**Restin homolog (CLIP-190), Drosophila melanogaster**

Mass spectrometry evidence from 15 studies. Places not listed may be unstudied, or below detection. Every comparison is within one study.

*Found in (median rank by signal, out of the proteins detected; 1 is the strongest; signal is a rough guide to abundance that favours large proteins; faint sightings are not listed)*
- testis: no. 280 of 5700 (1 study)
- preblastoderm embryo extract: no. 400 of 2500 (1 study)
- prepupa: no. 840 of 6900 (1 study)
- head: no. 810 of 5300 (3 studies, 720 to 820)
- S2R+ cells: no. 840 of 4200 (1 study)
- whole body: no. 770 of 3100 (3 studies, 670 to 1600)
- female reproductive tract: no. 740 of 1700 (1 study)
- male accessory gland: no. 740 of 1500 (1 study)
- larva: no. 1800 of 5100 (2 studies, 540 to 3000)

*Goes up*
- P. entomophila infection (6 h) vs uninfected [dissected guts of adult male Drosophila melanogaster]: 1.6x (n=5)
- P. entomophila infection (16 h) vs uninfected [dissected guts of adult male Drosophila melanogaster]: 1.7x (n=5)
- P. entomophila infection (16 h) vs uninfected [dissected guts of adult female Drosophila melanogaster]: 1.9x (n=5)

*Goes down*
- Virilizer knockdown vs lacZ control knockdown [Drosophila S2R+ cells]: 1.6x (n=4)

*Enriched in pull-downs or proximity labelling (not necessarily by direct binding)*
- cytosolic V5-TurboID vs lacZ without TurboID [NeutrAvidin pull-downs of biotinylated proteins from fat body of non-ablated Drosophila melanogaster larvae, sampled at the 0 h time point]: quantified only in cytosolic V5-TurboID (n=3)
- anti-BRP immunoprecipitation vs IgG control [immunoprecipitates from synaptosome preparations of adult Drosophila melanogaster heads]: 6.7x (n=4)
- MIM-Emerald pull-down vs yw control pull-down [anti-GFP pull-downs from salivary glands of third instar Drosophila melanogaster larvae]: 6.8x (n=4)